# SUZ RNA-binding domain-containing (Szrd1), Mus musculus

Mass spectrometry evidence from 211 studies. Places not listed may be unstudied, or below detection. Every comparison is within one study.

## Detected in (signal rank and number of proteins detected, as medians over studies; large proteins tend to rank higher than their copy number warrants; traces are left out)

  bone marrow inflammatory monocytes; #920 of 6700 (1 study)
  small cell lung cancer cells; #1800 of 5700 (1 study)
  induced regulatory T cells; #1400 of 3800 (1 study)
  immortalized bone marrow-derived macrophages; #1600 of 4400 (5 studies, 1100 to 3400)
  cultured microglia; #2100 of 7000 (1 study)
  marginal zone B cells; #1800 of 4900 (1 study)
  splenic marginal zone B cells; #1800 of 4900 (1 study)
  rectus femoris muscle; #1300 of 2700 (1 study)
  renal proximal tubule cells; #1100 of 2000 (1 study)
  quadriceps muscle; #1500 of 3700 (2 studies, 1300 to 1800)
  pancreatic cancer cells; #2200 of 7100 (1 study)
  right ventricle; #2000 of 5100 (1 study)
  gastrocnemius muscle; #2000 of 4700 (2 studies, 1800 to 2100)
  T cells; #2400 of 6800 (2 studies, 2100 to 2800)
  left atrium; #2200 of 5500 (1 study)
  right atrium; #2200 of 5500 (1 study)
  CD8+ T cells; #2400 of 6500 (8 studies, middle half 1600 to 2700)
  BMA3.1A7 cells; #2200 of 5500 (1 study)
  pluripotent stem cells; #2500 of 7000 (1 study)
  soleus muscle; #2000 of 4500 (6 studies, 1100 to 2800)
  cancer-associated fibroblasts; #2300 of 5500 (1 study)
  C2C12 myotubes; #2300 of 5300 (2 studies, 2200 to 2300)
  late 2-cell embryo; #2300 of 5200 (2 studies, 2000 to 2500)
  Hepa 1-6 cells; #2200 of 4500 (1 study)
  blood progenitor cells; #2900 of 8300 (1 study)
  B16 cells; #2400 of 5600 (1 study)
  hematopoietic progenitor cells; #2800 of 6600 (1 study)
  late 1-cell embryo; #2500 of 5200 (2 studies, 2300 to 2800)
  peritoneal exudate cells; #2400 of 4700 (1 study)
  MII oocytes; #2600 of 5200 (2 studies, 2400 to 2800)
  aorta; #2500 of 4800 (1 study)
  bone marrow monocytes; #2300 of 4100 (1 study)
  blastocyst; #2600 of 5200 (2 studies, 2200 to 2900)
  spinal cord neural stem cells; #2600 of 5400 (1 study)
  Pfa1 cells; #2300 of 4100 (1 study)
  embryonic fibroblasts; #2900 of 6400 (15 studies, middle half 2300 to 3600)
  colon; #3300 of 8200 (4 studies, 2900 to 3700)
  lung tumor; #2700 of 5500 (1 study)
  B cells; #2800 of 6000 (1 study)
  neural stem cells; #2100 of 3100 (1 study)
  pancreatic cancer organoids; #2700 of 5100 (1 study)
  muscle; #2300 of 3500 (1 study)
  heart left ventricle; #2500 of 4200 (1 study)
  skeletal muscle; #2400 of 3800 (7 studies, 1700 to 3200)
  heart; #2700 of 4900 (4 studies, 2500 to 5000)
  MutuDC cells; #3200 of 6400 (1 study)
  Neuro-2a cells; #2900 of 5500 (2 studies, 2400 to 3500)
  round spermatids; #3300 of 7000 (1 study)
  natural killer cells; #2700 of 4600 (1 study)
  microglia; #3200 of 6300 (5 studies, 610 to 4300)
  activated splenocytes; #2900 of 5000 (1 study)
  lymph node T cells; #3500 of 7000 (1 study)
  activated B cells; #3700 of 7800 (2 studies, 2400 to 4900)
  spleen B cells; #3200 of 5900 (2 studies, 2900 to 3500)
  lung; #3300 of 6300 (7 studies, 930 to 5300)
  neuroblastoma tumor; #3800 of 8200 (2 studies, 2300 to 5400)
  spermatocytes; #3500 of 7000 (1 study)
  BV-2 cells; #3300 of 6200 (3 studies, 2500 to 3900)
  glomerulus; #3300 of 6200 (2 studies, 2600 to 4000)
  visceral adipose tissue; #3400 of 6300 (2 studies, 1900 to 4800)
  liver sinusoidal endothelial cells; #3400 of 6500 (1 study)
  spleen; #3900 of 8300 (5 studies, 2700 to 5400)
  CGR8 cells; #3300 of 6000 (1 study)
  B16-F10 cells; #3700 of 7400 (1 study)
  cortical neurons; #3600 of 6900 (3 studies, 3100 to 4000)
  MEF cells; #3100 of 5100 (1 study)
  cortex; #3500 of 6700 (1 study)
  E0771 cells; #3400 of 6000 (1 study)
  Ba/F3 cells; #3300 of 5700 (1 study)
  mIMCD-3 cells; #3000 of 4700 (1 study)
  liver; #3500 of 6200 (22 studies, middle half 2500 to 4100)
  J774A.1 cells; #3400 of 5900 (1 study)
  NIH-3T3 cells; #3400 of 5800 (2 studies, 2700 to 4000)
  spermatogonia; #3800 of 7300 (1 study)
  CLU177 cells; #2800 of 4100 (1 study)
  CD4+ T cells; #3700 of 7100 (6 studies, 2200 to 4600)
  hepatocytes; #3400 of 5800 (2 studies, 1600 to 5200)
  subcutaneous adipose tissue; #3500 of 6200 (2 studies, 1900 to 5100)
  embryonic stem cells; #3600 of 6400 (8 studies, middle half 2800 to 4500)
  mast cells; #3600 of 6600 (1 study)
  sciatic nerve; #3500 of 5800 (2 studies, 2800 to 4100)
  posterior presomitic mesoderm; #3900 of 7400 (1 study)
  bone marrow-derived macrophages; #3600 of 6300 (5 studies, 2200 to 5100)
  pancreatic islets; #3900 of 7200 (4 studies, 3400 to 5700)
  RAW264.7 cells; #3500 of 5700 (2 studies, 3400 to 3600)
  LM3 cells; #3500 of 5800 (1 study)
  astrocytes; #3900 of 6800 (2 studies, 3800 to 3900)
  glomeruli; #4700 of 9700 (1 study)
  ovary; #4200 of 7900 (1 study)
  cerebral cortex; #4200 of 7700 (2 studies, 4100 to 4200)
  intestine; #4300 of 7800 (2 studies, 3400 to 5200)
  femur; #3900 of 6200 (1 study)
  spinal cord stem cell cultures; #3400 of 4900 (1 study)
  pancreas; #4300 of 7400 (2 studies, 4100 to 4500)
  cytotoxic T cells; #4000 of 6600 (5 studies, 2500 to 4400)
  pancreatic epithelial cells; #3600 of 5400 (1 study)
  brown adipose tissue; #4500 of 7900 (1 study)
  Th2 cells; #4300 of 7100 (1 study)
  anterior presomitic mesoderm; #4400 of 7500 (1 study)
  stomach; #4600 of 8000 (2 studies, 3600 to 5600)
  kidney tubules; #4200 of 6600 (1 study)
  AML cells; #3900 of 5600 (1 study)
  kidney; #5400 of 11000 (1 study)
  cardiac outflow tract; #4200 of 6200 (1 study)
  MH22a cells; #4200 of 6300 (1 study)
  muscle stem cells; #4400 of 6900 (1 study)
  somites; #4600 of 7500 (1 study)
  podocytes; #4600 of 7400 (1 study)
  forebrain; #4600 of 7600 (1 study)
  large intestine; #4600 of 7300 (1 study)
  kidney glomerulus; #5100 of 8800 (1 study)
  forearm bone; #4400 of 6400 (1 study)
  spinal cord macrophages; #5100 of 8400 (1 study)
  testis; #5200 of 8400 (3 studies, 5000 to 5300)
  ML-1 cells; #4700 of 7000 (1 study)
  thymus; #5100 of 7900 (2 studies, 5100 to 5200)
  brain; #5600 of 9500 (2 studies, 4900 to 6300)
  thoracic aorta; #5200 of 7900 (1 study)
  intestinal epithelial cells; #5100 of 7300 (1 study)
  retina; #5300 of 7700 (1 study)
  thalamus; #5900 of 8800 (1 study)

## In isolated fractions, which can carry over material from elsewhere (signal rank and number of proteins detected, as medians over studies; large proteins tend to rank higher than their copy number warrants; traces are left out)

  bone marrow, cytoplasm; #2100 of 7300 (1 study)

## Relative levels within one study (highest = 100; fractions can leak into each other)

  cultured microglia 100, BV-2 cells 69, microglia 26
  liver 100, kidney 70, brain 49
  skeletal muscle 100, heart 47, large intestine 34, subcutaneous white adipose tissue 29, down to bone marrow 13
  fractions of neural stem cells: cytosol 100, whole 37, nucleus 13

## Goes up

  CD8+ T cells from wild-type mice | CD3/CD28 stimulation for 48 h vs not stimulated, Foxk1 knockout | 1.6x (n=4)
  mouse embryonic stem cells (E14TG2a) differentiated towards epiblast-like cells | 48 h of epiblast-like cell induction vs untreated | 1.7x (n=4)
  mouse embryonic stem cells (E14TG2a) differentiated towards epiblast-like cells | 72 h of epiblast-like cell induction vs untreated | 1.5x (n=4)
  mouse E14Tg2a embryonic stem cells | epiblast-like stem cells (72 h) vs 2iL ground state | 1.5x (n=3)
  primary hepatocytes isolated from mouse liver, cultured | Lrrc58 siRNA B vs scramble siRNA | 1.3x (n=5)
  immortalized adult-derived mouse microglial (IMG) cells | LPS (24 h) vs untreated, in wild type cells | 2x (n=3)
  immortalized adult-derived mouse microglial (IMG) cells | LPS (24 h) vs untreated, in Kdm5b knockout cells | 1.6x (n=3)
  immortalized mouse macrophages (wild type) | LPS (6 h) vs untreated | 2.7x (n=3)
  immortalized mouse macrophages with CRISPR MARCKS knockout | LPS (6 h) vs untreated, in MARCKS knockout cells | 2.3x (n=3)
  immortalized mouse macrophages with CRISPR MARCKS knockout | LPS (24 h) vs untreated, in MARCKS knockout cells | 1.9x (n=3)
  mouse macrophages in culture | Neisseria OMVs (50 µg/mL, 24 h) vs PBS | 1.6x (n=3)
  mouse NIH-3T3 fibroblasts | valinomycin with oleic acid vs valinomycin alone | quantified only in Valinomycin + oleic acid (n=3)
  oocytes isolated from mouse ovaries | postnatal day 5 vs day 2 | 1.8x (n=6)
  sciatic nerve of C57BL/6J mice | 14-week-old vs 4-week-old females | 1.7x (n=3)
  spleen of C57BL/6J mice | 4 weeks vs 1 week of age | 1.6x (n=10)

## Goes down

  C2C12 mouse myotubes | sorafenib vs DMSO | quantified only in DMSO control (n=3)
  mouse embryonic fibroblasts and early iPSC colonies during reprogramming with Yamanaka factors | CYLD-deficient vs wild-type, day 3 of reprogramming | 3x (n=3)
  mouse embryonic fibroblasts and early iPSC colonies during reprogramming with Yamanaka factors | CYLD-deficient vs wild-type, day 4 of reprogramming | 2.4x (n=3)
  mouse CCE embryonic stem cells | catalytic-mutant LSD1 (A540E/K662A) rescue vs Lsd1 knockout | 1.6x (n=4)
  mouse kidney medullary (KM) cells | ethanol vs untreated, in Bbs4 knockout cells | quantified only in Bbs4 KO untreated (n=3)
  mouse embryonic fibroblast (MEF) cells | osmotic stress (sucrose 450 mosm/L, 24 h) vs control medium, both Bpgm knockdown | 3.7x (n=5)
  CD11b-positive microglia isolated from cerebrum of mice | APP NL-G-F knock-in vs wild type, 12 months old | 1.5x (n=3)
  pancreatic islets of female mice | beta-cell Vps41 knockout vs floxed control | 1.6x (n=3)
  primary hepatocytes isolated from liver of adult male C57BL/6NTac mice and 2D-cultured vs liver of adult male C57BL/6NTac mice | 24 h 2D culture of primary hepatocytes vs whole liver | 3.2x (n=8)
  in vitro cultured undifferentiated spermatogonia from mouse testis | retinoic acid (36 h) vs untreated | 1.4x (n=3)

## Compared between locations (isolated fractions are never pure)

  Mus musculus | kidney vs brain | 1.4x higher (n=2)
  Mus musculus | liver vs brain | 2x higher (n=2)
  mouse neural stem cells | nucleus vs cytosol | 8.2x lower (n=4)

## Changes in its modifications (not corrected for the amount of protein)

  S107 phosphorylation (Q6NXN1): mouse 3T3-L1 adipocytes differentiated in culture | chronic insulin vs untreated, both insulin-stimulated | 2.4x higher (n=4)
  S107 phosphorylation (Q6NXN1): mouse Ba/F3 cells expressing FLT3-ITD with the insertion in the juxtamembrane domain | quizartinib (24 h) vs untreated | 2.1x lower (n=4)
  S107 phosphorylation (Q6NXN1): mouse mammary tumour cells with a conditional p38a (Mapk14) allele, SILAC-labelled cultures, phosphopeptide-enriched | p38a deletion (4-hydroxytamoxifen) vs ethanol vehicle | 2.3x higher (n=7)
  S37 phosphorylation (Q6NXN1): mouse 3T3-L1 adipocytes differentiated in culture | TNF vs untreated, both insulin-stimulated | 1.9x higher (n=4)
  S37 phosphorylation (Q6NXN1): mouse Ba/F3 pro-B cells expressing JAK2 V617F | Ybx1 shRNA knockdown vs non-targeting shRNA | 2.5x higher (n=4)
  S37 phosphorylation (Q6NXN1): mouse Ba/F3 cells expressing FLT3-ITD with the insertion in the juxtamembrane domain | quizartinib (24 h) vs untreated | 3.1x lower (n=4)
  S37 phosphorylation (Q6NXN1): mouse Ba/F3 cells expressing FLT3-ITD with the insertion in the tyrosine kinase domain | quizartinib (24 h) vs untreated | 3.3x lower (n=4)
  S39 phosphorylation (Q6NXN1): mouse 3T3-L1 adipocytes differentiated in culture | chronic insulin vs untreated, both insulin-stimulated | 1.9x higher (n=4)
  S39 phosphorylation (Q6NXN1): mouse Ba/F3 pro-B cells expressing JAK2 V617F | MEK inhibitor vs DMSO | quantified only in DMSO (n=4)
  S39 phosphorylation (Q6NXN1): muscle bundles of mice | compound 258 (30 min) vs vehicle (30 min) | 1.9x higher (n=5)